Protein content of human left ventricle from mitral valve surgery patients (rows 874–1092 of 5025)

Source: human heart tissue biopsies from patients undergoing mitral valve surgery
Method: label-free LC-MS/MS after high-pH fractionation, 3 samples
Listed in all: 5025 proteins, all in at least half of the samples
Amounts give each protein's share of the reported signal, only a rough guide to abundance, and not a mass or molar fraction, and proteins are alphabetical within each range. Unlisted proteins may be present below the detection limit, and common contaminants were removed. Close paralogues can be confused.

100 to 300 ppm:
AARS1 (Alanine--tRNA ligase, cytoplasmic); ACTN1 (Alpha-actinin-1); AFM (Afamin); AGK (acylglycerol kinase); ALDH3A2 (Aldehyde dehydrogenase family 3 member A2); ANP32A (Acidic leucine-rich nuclear phosphoprotein 32 family member A); ARHGDIB (Rho GDP-dissociation inhibitor 2); ATP6V1A (V-type proton ATPase catalytic subunit A); C9 (Complement component C9); CACNA2D1 (Voltage-dependent calcium channel subunit alpha-2/delta-1); CCDC124 (Coiled-coil domain-containing protein 124); COA3 (Cytochrome c oxidase assembly factor 3 homolog, mitochondrial); COBL (Protein cordon-bleu); COQ3 (Ubiquinone biosynthesis O-methyltransferase, mitochondrial); CYB5A (Cytochrome b5); DEFA1/DEFA3 (Neutrophil defensin 1); DPP7 (Dipeptidyl peptidase 2); DTNA (Dystrobrevin alpha); ENO2 (Gamma-enolase); ERP29 (Endoplasmic reticulum resident protein 29); GFM1 (Elongation factor G, mitochondrial).
GNAI2 (Guanine nucleotide-binding protein G(i) subunit alpha-2); GPD1 (Glycerol-3-phosphate dehydrogenase [NAD(+)], cytoplasmic); HRG (Histidine-rich glycoprotein); ILVBL (2-hydroxyacyl-CoA lyase 2); KARS1 (Lysine--tRNA ligase); LIMCH1 (LIM and calponin homology domains-containing protein 1); MCEE (Methylmalonyl-CoA epimerase, mitochondrial); MRPS22 (Small ribosomal subunit protein mS22); NDUFB11 (NADH dehydrogenase (ubiquinone) 1 beta subcomplex, 11, 17.3kDa); NDUFB8 (NADH dehydrogenase [ubiquinone] 1 beta subcomplex subunit 8, mitochondrial); NHLRC2 (NHL repeat-containing protein 2); NID1 (Nidogen-1); NONO (Non-POU domain-containing octamer-binding protein); PA2G4 (Proliferation-associated protein 2G4); PANK4 (4'-phosphopantetheine phosphatase); PPA1 (Inorganic pyrophosphatase); PSMD13 (26S proteasome non-ATPase regulatory subunit 13); PTPN11 (Tyrosine-protein phosphatase non-receptor type 11); QARS1 (Glutamine--tRNA ligase); RARS1 (Arginine--tRNA ligase, cytoplasmic); RPL12 (Large ribosomal subunit protein uL11).
RPL13 (Large ribosomal subunit protein eL13); RPL14 (Large ribosomal subunit protein eL14); RPL27 (Large ribosomal subunit protein eL27); RPS7 (ribosomal protein S7); S100A13 (S100 calcium binding protein A13); SEPTIN11 (Septin-11); SERPINF1 (Pigment epithelium-derived factor); SIAE (Sialate O-acetylesterase); SLC8A1 (Sodium/calcium exchanger 1); TFAM (Transcription factor A, mitochondrial); TIMM8A (Mitochondrial import inner membrane translocase subunit Tim8 A); TXNL1 (Thioredoxin-like protein 1); XPNPEP1 (Xaa-Pro aminopeptidase 1).

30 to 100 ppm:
ABLIM1 (actin binding LIM protein 1); ACOT1 (Acyl-coenzyme A thioesterase 1); ACOT11 (Acyl-coenzyme A thioesterase 11); ACTA2 (actin, alpha 2, smooth muscle, aorta); ACY1 (Aminoacylase-1); ADD1 (Alpha-adducin); ADIRF (Adipogenesis regulatory factor); AIMP1 (aminoacyl tRNA synthetase complex-interacting multifunctional protein 1); AP2B1 (AP-2 complex subunit beta); APEH (Acylamino-acid-releasing enzyme); ARPC1A (Actin-related protein 2/3 complex subunit 1A); BCAM (Basal cell adhesion molecule); BCAP31 (B-cell receptor-associated protein 31).
BCO2 (Carotenoid-cleaving dioxygenase, mitochondrial); BPNT1 (3'(2'),5'-bisphosphate nucleotidase 1); CDC37 (Hsp90 co-chaperone Cdc37); CES2 (Cocaine esterase); CLIP1 (CAP-Gly domain-containing linker protein 1); CLTB (Clathrin light chain B); COL6A6 (Collagen alpha-6(VI) chain); COPS2 (COP9 signalosome complex subunit 2); CRIP1 (Cysteine-rich protein 1); CZIB (CXXC motif containing zinc binding protein); DAP3 (Small ribosomal subunit protein mS29); DHRS4 (Dehydrogenase/reductase SDR family member 4); DIABLO (diablo, IAP-binding mitochondrial protein).
DNAJA2 (DnaJ homolog subfamily A member 2); DPY19L1 (Protein C-mannosyl-transferase DPY19L1); DSG2 (Desmoglein-2); DYNC1I2 (Cytoplasmic dynein 1 intermediate chain 2); DYNC1LI1 (Cytoplasmic dynein 1 light intermediate chain 1); EEF1B2 (Elongation factor 1-beta); EIF2S3/EIF2S3B (Eukaryotic translation initiation factor 2 subunit 3); EIF4G1 (Eukaryotic translation initiation factor 4 gamma 1); ELOC (Elongin-C); EML2 (Echinoderm microtubule-associated protein-like 2); EPHX2 (Bifunctional epoxide hydrolase 2); F9 (Coagulation factor IX); FLOT2 (Flotillin-2).
FN1 (Fibronectin); FN3K (Fructosamine-3-kinase); GARS1 (Glycine--tRNA ligase); GATC (Glutamyl-tRNA(Gln) amidotransferase subunit C, mitochondrial); GNAS (Guanine nucleotide-binding protein G(s) subunit alpha isoforms XLas); GNB2 (Guanine nucleotide-binding protein G(I)/G(S)/G(T) subunit beta-2); GNPDA1 (Glucosamine-6-phosphate deaminase 1); GPD2 (Glycerol-3-phosphate dehydrogenase, mitochondrial); HARS2 (Histidine--tRNA ligase, mitochondrial); HNRNPH1 (Heterogeneous nuclear ribonucleoprotein H); HNRNPM (Heterogeneous nuclear ribonucleoprotein M); HP1BP3 (Heterochromatin protein 1-binding protein 3); HPRT1 (Hypoxanthine-guanine phosphoribosyltransferase).
HSD17B12 (Very-long-chain 3-oxoacyl-CoA reductase); IAH1 (Isoamyl acetate-hydrolyzing esterase 1 homolog); ILF3 (interleukin enhancer binding factor 3, 90kDa); IMPDH2 (Inosine-5'-monophosphate dehydrogenase 2); INPP1 (Inositol polyphosphate 1-phosphatase); ISCU (Iron-sulfur cluster assembly enzyme ISCU); JPH2 (Junctophilin-2); LAMA4 (Laminin subunit alpha-4); LMCD1 (LIM and cysteine-rich domains protein 1); LRPAP1 (low density lipoprotein receptor-related protein associated protein 1); LTBP2 (Latent-transforming growth factor beta-binding protein 2); LYPLA1 (Acyl-protein thioesterase 1); MAPK1 (Mitogen-activated protein kinase 1).
MCAM (Cell surface glycoprotein MUC18); ME1 (NADP-dependent malic enzyme); MICOS13 (MICOS complex subunit MIC13); MIX23 (Protein MIX23); MRPS31 (Small ribosomal subunit protein mS31); MRPS5 (Small ribosomal subunit protein uS5m); MTAP (methylthioadenosine phosphorylase); MVP (Major vault protein); MYL9 (Myosin regulatory light polypeptide 9); MYLK (Myosin light chain kinase, smooth muscle); MYO1C (myosin IC); MYOF (Myoferlin); NAP1L1 (Nucleosome assembly protein 1-like 1).
NAXD (ATP-dependent (S)-NAD(P)H-hydrate dehydratase); NCEH1 (neutral cholesterol ester hydrolase 1); NDRG4 (Protein NDRG4); NDUFA11 (NADH dehydrogenase [ubiquinone] 1 alpha subcomplex subunit 11); NDUFB1 (NADH dehydrogenase [ubiquinone] 1 beta subcomplex subunit 1); NDUFB5 (NADH dehydrogenase [ubiquinone] 1 beta subcomplex subunit 5, mitochondrial); NEDD8-MDP1 (NEDD8-MDP1 readthrough); NHERF1 (Na(+)/H(+) exchange regulatory cofactor NHE-RF1); NIT1 (Deaminated glutathione amidase); NUBPL (Iron-sulfur cluster transfer protein NUBPL); NUCB1 (Nucleobindin-1); OPLAH (5-oxoprolinase); OXSM (3-oxoacyl-[acyl-carrier-protein] synthase, mitochondrial).
PACSIN2 (Protein kinase C and casein kinase substrate in neurons protein 2); PAICS (Bifunctional phosphoribosylaminoimidazole carboxylase/phosphoribosylaminoimidazole succinocarboxamide synthetase); PCBD1 (Pterin-4-alpha-carbinolamine dehydratase); PCBD2 (Pterin-4-alpha-carbinolamine dehydratase 2); PCBP2 (Poly(rC)-binding protein 2); PDCD5 (Programmed cell death protein 5); PDIA4 (protein disulfide isomerase family A, member 4); PDP1 ([Pyruvate dehydrogenase [acetyl-transferring]]-phosphatase 1, mitochondrial); PFKL (ATP-dependent 6-phosphofructokinase, liver type); PLPBP (Pyridoxal phosphate homeostasis protein); PNPO (Pyridoxine-5'-phosphate oxidase); PPP1R12C (Protein phosphatase 1 regulatory subunit 12C); PPP2CB (Serine/threonine-protein phosphatase 2A catalytic subunit beta isoform).
PPP2R2A (Serine/threonine-protein phosphatase 2A 55 kDa regulatory subunit B alpha isoform); PRKAA2 (5'-AMP-activated protein kinase catalytic subunit alpha-2); PRPS1 (Ribose-phosphate pyrophosphokinase 1); PSMB4 (Proteasome subunit beta type-4); PSMB6 (Proteasome subunit beta type-6); PSMD3 (26S proteasome non-ATPase regulatory subunit 3); PSMD4 (26S proteasome non-ATPase regulatory subunit 4); PSMD7 (26S proteasome non-ATPase regulatory subunit 7); PSMD8 (26S proteasome non-ATPase regulatory subunit 8); PTER (N-acetyltaurine hydrolase); PTGES3 (prostaglandin E synthase 3 (cytosolic)); PTGFRN (Prostaglandin F2 receptor negative regulator); PURA (Transcriptional activator protein Pur-alpha).
RAB14 (Ras-related protein Rab-14); RAB2A (Ras-related protein Rab-2A); RAB5B (Ras-related protein Rab-5B); RAC1/RAC3 (Ras-related C3 botulinum toxin substrate 1); RAD23B (UV excision repair protein RAD23 homolog B); RDH14 (Retinol dehydrogenase 14); ROCK2 (Rho-associated protein kinase 2); RPL13A (Large ribosomal subunit protein uL13); RPL19 (Large ribosomal subunit protein eL19); RPL26 (Large ribosomal subunit protein uL24); RPL30 (Large ribosomal subunit protein eL30); RPS19 (Small ribosomal subunit protein eS19); RPS20 (Small ribosomal subunit protein uS10).
RRBP1 (Ribosome-binding protein 1); RTN4 (Reticulon-4); RUVBL2 (RuvB-like 2); SCO1 (Protein SCO1 homolog, mitochondrial); SCP2 (Sterol carrier protein 2); SEPTIN9 (Septin-9); SFXN1 (Sideroflexin-1); SH3BGRL (Adapter SH3BGRL); SHMT2 (Serine hydroxymethyltransferase, mitochondrial); SKP1 (S-phase kinase-associated protein 1); SLC25A24 (Mitochondrial adenyl nucleotide antiporter SLC25A24); SLC27A6 (Long-chain fatty acid transport protein 6); SMTN (smoothelin).
SOD3 (Extracellular superoxide dismutase [Cu-Zn]); SORD (Sorbitol dehydrogenase); SRI (Sorcin); STRAP (Serine-threonine kinase receptor-associated protein); TANGO2 (Transport and Golgi organization protein 2 homolog); THBS4 (Thrombospondin-4); TIMM13 (Mitochondrial import inner membrane translocase subunit Tim13); TMED10 (Transmembrane emp24 domain-containing protein 10); TMLHE (Trimethyllysine dioxygenase, mitochondrial); TOM1 (Target of Myb1 membrane trafficking protein); TPM4 (tropomyosin 4); TRIM4 (E3 ubiquitin-protein ligase TRIM4); TUBB6 (Tubulin beta-6 chain).
TXNDC17 (Thioredoxin domain-containing protein 17); UBE2V2 (Ubiquitin-conjugating enzyme E2 variant 2); UCHL3 (Ubiquitin carboxyl-terminal hydrolase isozyme L3); USO1 (General vesicular transport factor p115); UTRN (Utrophin); VTN (Vitronectin); VWF (von Willebrand factor); ZYX (Zyxin).